**Rem2 (GTP-binding protein REM 2) in Mus musculus [Q8VEL9]**

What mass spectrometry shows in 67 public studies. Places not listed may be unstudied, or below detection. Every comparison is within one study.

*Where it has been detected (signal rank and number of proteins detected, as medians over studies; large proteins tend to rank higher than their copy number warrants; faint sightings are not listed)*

• somites | no. 400 of 7800 (1 study)
• posterior presomitic mesoderm | no. 450 of 7800 (1 study)
• anterior presomitic mesoderm | no. 460 of 7800 (1 study)
• Hepa 1-6 cells | no. 930 of 7800 (1 study)
• striatum | no. 1700 of 5700 (7 studies, 990 to 2900)
• primary neurons | no. 2600 of 9200 (1 study)
• cerebellum | no. 2400 of 6600 (3 studies, 670 to 4000)
• forebrain excitatory neurons | no. 2100 of 4700 (1 study)
• midbrain | no. 2400 of 5100 (1 study)
• nucleus accumbens | no. 2100 of 3600 (2 studies, 1000 to 3100)
• hippocampus | no. 2600 of 5700 (18 studies, middle half 2300 to 3000)
• cortical neurons | no. 2700 of 5800 (4 studies, 1600 to 5200)
• frontal cortex | no. 2700 of 5400 (2 studies, 2600 to 2900)
• dentate gyrus | no. 2700 of 4700 (1 study)
• primary myoblasts | no. 3300 of 6000 (1 study)
• dorsal root ganglion | no. 4000 of 8800 (2 studies, 3700 to 4300)
• small cell lung cancer cells | no. 3300 of 5700 (1 study)
• brain | no. 3700 of 7100 (12 studies, middle half 2500 to 4000)
• cerebral cortex | no. 4000 of 7000 (3 studies, 470 to 4400)
• sciatic nerve | no. 4400 of 6400 (3 studies, 540 to 4400)
• thalamus | no. 5900 of 8800 (1 study)
• liver | no. 6700 of 11000 (1 study)
• kidney | no. 7300 of 11000 (1 study)

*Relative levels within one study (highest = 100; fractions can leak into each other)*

• hippocampus 100, cerebral cortex 40, cerebellum 36
• brain 100, liver 38, kidney 29
• dorsal spinal cord 100, dorsal root ganglion 43, sciatic nerve 32
• fractions of neural stem cells: cytosol 100, whole 66, nucleus 28
• striatum 100, hippocampus 67, septum 67, frontal cortex 50, down to cerebellum 23

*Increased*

• cultured dorsal root ganglion explants of adult wild-type mice; oxaliplatin (50 uM, 48 h) vs vehicle: 1.9-fold (n=4)
• mouse MIN6 pancreatic beta-cells; Tmed6 knockdown vs control: 1.6-fold (n=4)
• sciatic nerve of C57BL/6J mice; 14-week-old vs 4-week-old females: 1.5-fold (n=3)

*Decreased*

• brain of C57BL/6J mice; 4 weeks vs 1 week of age: 1.9-fold (n=9)
• corpus callosum of mice; lysolecithin lesion at 14 dpi vs no injection: quantified only in 0 dpi control (n=5)

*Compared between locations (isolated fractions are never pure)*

• Mus musculus; brain capillary fraction vs whole brain lysate: quantified only in whole brain (n=4)
• Mus musculus; cerebellum vs frontal cortex: 2.1-fold lower (n=8)
• Mus musculus; dorsal spinal cord vs dorsal root ganglia: 2.4-fold higher (n=6)
• Mus musculus; hippocampus vs cerebral cortex: 2-fold higher (n=16)
• Mus musculus; kidney vs brain: 3.5-fold lower (n=2)
• Mus musculus; liver vs brain: 2.6-fold lower (n=2)
• mouse neural stem cells; nucleus vs cytosol: 3.6-fold lower (n=4)

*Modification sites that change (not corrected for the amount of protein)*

• S27 phosphorylation (Q8VEL9): mouse NMuMG mammary epithelial cells stably expressing the indicated construct; Fgfr2 lacking exon 18 overexpression vs GFP: 2-fold higher (n=4)
• S295 phosphorylation (Q8VEL9): hippocampus of adult male C57BL/6N mice; pilocarpine-induced status epilepticus vs mock treatment, both 24 h after, diazepam given to both: 1.4-fold higher (n=4)
• S296 phosphorylation (Q8VEL9): hippocampus of adult male C57BL/6N mice; pilocarpine-induced status epilepticus vs mock treatment, both 24 h after, diazepam given to both: 1.4-fold higher (n=4)
• S296 phosphorylation (Q8VEL9): quiescent primary lung fibroblasts from mice, grown to confluence in culture; 32 °C vs 37 °C, both in 350 mOsm/l medium: 2.2-fold lower (n=2)
• S296 phosphorylation (Q8VEL9): mouse mammary tumour cells with a conditional p38a (Mapk14) allele, SILAC-labelled cultures, phosphopeptide-enriched; p38a deletion (4-hydroxytamoxifen) vs ethanol vehicle: 2-fold higher (n=7)
• S334 phosphorylation (Q8VEL9): cortex of 4-6 week-old mice; TrkC D240A;D242A knock-in vs wild type: 1.4-fold lower (n=4)
• S69 phosphorylation (Q8VEL9): mouse NMuMG mammary epithelial cells stably expressing the indicated construct; Fgfr2 lacking exon 18 overexpression vs GFP: 1.9-fold higher (n=4)